**Proteins co-purifying with FLAG-tagged Uhrf1 from crosslinked mouse embryonic stem cells lacking Dnmt3a and Dnmt3b**

Mouse embryonic stem cells without catalytically active Dnmt3a and Dnmt3b had their Dnmt1 knockdown reversed, so that Dnmt1 is the only active DNA methyltransferase. Endogenous Uhrf1 was tagged with 3xFLAG, and cells were formaldehyde-crosslinked before an anti-FLAG pull-down. The same cells carrying untagged Uhrf1 went through the same pull-down as the control. Uhrf1 recognises hemimethylated DNA and H3K9 methylation and recruits Dnmt1 to it. Dnmt1 is usually seen as a maintenance enzyme only, but in this study it also added new methylation, especially at retrotransposons, and this de novo activity required Uhrf1.

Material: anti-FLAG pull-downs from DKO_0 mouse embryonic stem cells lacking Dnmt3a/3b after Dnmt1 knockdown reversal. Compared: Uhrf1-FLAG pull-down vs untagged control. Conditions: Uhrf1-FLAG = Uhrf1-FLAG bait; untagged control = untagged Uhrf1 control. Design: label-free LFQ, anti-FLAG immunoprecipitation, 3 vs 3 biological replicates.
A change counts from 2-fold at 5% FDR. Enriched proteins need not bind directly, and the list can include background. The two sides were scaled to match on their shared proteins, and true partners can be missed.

Of 240 proteins tested, 15 were enriched.

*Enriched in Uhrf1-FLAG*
symbol,name,fold
Uhrf1,E3 ubiquitin-protein ligase UHRF1,1600-fold
Trim28,Transcription intermediary factor 1-beta,5.4-fold
Hspb1,Heat shock protein beta-1,3.6-fold

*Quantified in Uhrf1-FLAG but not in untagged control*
symbol,protein,replicates detected
Efhd2,EF-hand domain-containing protein D2,3/3
Dppa3,Developmental pluripotency-associated protein 3,3/3
Lig1,DNA ligase 1,3/3
Anp32a,Acidic leucine-rich nuclear phosphoprotein 32 family member A,3/3
Sall4,Sal-like protein 4,3/3
Incenp,Inner centromere protein,3/3
Scml2,Scm polycomb group protein like 2,3/3
Dnmt3l,DNA (cytosine-5)-methyltransferase 3-like,3/3
Smc1a,Structural maintenance of chromosomes protein 1A,3/3
Cbx3,Chromobox protein homolog 3,3/3
Lgals1,Galectin-1,3/3
Dppa2,Developmental pluripotency-associated protein 2,3/3

Besides Uhrf1, the enriched proteins include the replication-fork ligase Lig1 and the heterochromatin factors Trim28 and Cbx3 (HP1 gamma), which fits Uhrf1's roles at replication forks and in repressed chromatin. Dppa3, a known Uhrf1 binder in pluripotent cells, and the pluripotency factors Dppa2 and Sall4 were also detected only with the tagged bait. Because the cells were crosslinked, some of these proteins may be chromatin neighbours rather than direct binding partners.